Title: REI1 (Cytoplasmic 60S subunit biogenesis factor REI1), Saccharomyces cerevisiae [P38344]

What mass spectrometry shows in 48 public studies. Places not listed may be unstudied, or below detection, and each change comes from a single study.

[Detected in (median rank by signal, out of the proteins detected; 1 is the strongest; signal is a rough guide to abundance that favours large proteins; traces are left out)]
• cultured cells: rank 1400 of 3600 (44 studies, middle half 1200 to 1900)

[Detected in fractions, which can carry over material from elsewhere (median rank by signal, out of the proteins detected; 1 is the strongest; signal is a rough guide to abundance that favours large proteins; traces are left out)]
• cultured cells, 78,000 g pellet: rank 400 of 2800 (1 study)
• cultured cells, ribosomes: rank 450 of 1900 (1 study)
• cultured cells, crude membranes: rank 610 of 3500 (1 study)

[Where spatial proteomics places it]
• cytosol: yeast cells

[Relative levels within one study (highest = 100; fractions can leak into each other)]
• fractions of cultured cells: crude membranes 100, carbonate-washed membranes 64, whole 56, ER membranes, Rtn1 immunoisolation 24
• fractions of cultured cells: 78,000 g pellet 100, cytosol 34, 24,000 g pellet 30, 1,000 g pellet 19, down to 6,000 g pellet 12

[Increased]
• two-compartment scale-down system with glucose gradients vs single well-mixed chemostat — glucose-limited chemostat cultures of Saccharomyces cerevisiae CEN.PK113-7D — 1.6x (n=18)
• Zeocin vs untreated, in wild-type cells — chromatin fraction of alpha-factor G1-arrested Saccharomyces cerevisiae cells — 1.4x (n=3)
• 30 min recovery vs YPE growth, wild type — Saccharomyces cerevisiae cells — 1.9x (n=3)
• 2 h recovery vs YPE growth, wild type — Saccharomyces cerevisiae cells — 2.4x (n=3)
• atg13 deletion vs wild type, both under nitrogen starvation — Saccharomyces cerevisiae W303-derived yeast cells — 1.5x (n=3)

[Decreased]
• tunicamycin (4 h) vs untreated — wild-type Saccharomyces cerevisiae cells grown in SCD medium — 4.6x (n=4)
• tunicamycin (4 h) vs untreated, in rpn4 deletion cells — wild-type Saccharomyces cerevisiae cells grown in SCD medium — 2.3x (n=4)
• nitrogen limitation (C/N 50) vs carbon limitation — Saccharomyces cerevisiae chemostat cultures at dilution rate 0.2 per hour — 1.6x (n=2)
• ups1Δ vs wild type — Saccharomyces cerevisiae cells grown in synthetic complete glucose medium — 1.7x (n=4)
• ubc4 deletion vs wild type — exponentially growing Saccharomyces cerevisiae W303 cells in YEPD medium at 25 °C — 1.4x (n=3)
• 8 mM DTT (2 h) vs untreated — whole-cell homogenate of Saccharomyces cerevisiae (strain SSY122) cells grown in SCD medium — 2x (n=3)
• 2 ug/ml tunicamycin (3 h) vs untreated — whole-cell homogenate of Saccharomyces cerevisiae (strain SSY122) cells grown in SCD medium — 2.7x (n=3)
• ethanol vs glucose as carbon source, wild type — Saccharomyces cerevisiae cells — 2.7x (n=4)

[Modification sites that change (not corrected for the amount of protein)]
• S106 phosphorylation (P38344): rapamycin for 1 h vs untreated, in npr1 deletion cells — Saccharomyces cerevisiae cells grown in synthetic dextrose complete medium — 3x higher (n=3)
• S106 phosphorylation (P38344): nitrogen starvation vs exponential growth, wild type — Saccharomyces cerevisiae wild-type cells grown in synthetic dextrose complete medium — 3.1x higher (n=6)
• T111 phosphorylation (P38344): nitrogen starvation vs exponential growth, wild type — Saccharomyces cerevisiae wild-type cells grown in synthetic dextrose complete medium — 1.7x lower (n=6)